Mus musculus Zp3r (Zona pellucida sperm-binding protein 3 receptor)

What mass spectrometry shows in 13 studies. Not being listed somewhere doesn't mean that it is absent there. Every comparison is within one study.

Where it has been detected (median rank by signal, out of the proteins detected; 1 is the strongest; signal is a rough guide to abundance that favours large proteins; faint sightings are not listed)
sperm | #26 of 4200 (3 studies, 18 to 77)
testis | #750 of 4800 (6 studies, 320 to 2200)
round spermatids | #880 of 6100 (2 studies, 510 to 1300)

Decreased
Tmem232 knockout vs wild type — sperm from the cauda epididymis of 8-week-old male mice — 2.8-fold (n=3)
human aromatase overexpression (AROM+) vs wild type — testis of 11-month-old male mice — 2-fold (n=3)
Mov10l1 conditional knockout vs littermate control — testes of adult mice — 48-fold (n=5)
NHWD870 (4 mg/kg, 3 weeks) vs untreated — testis of six-week-old male C57 mice — 1.9-fold (n=3)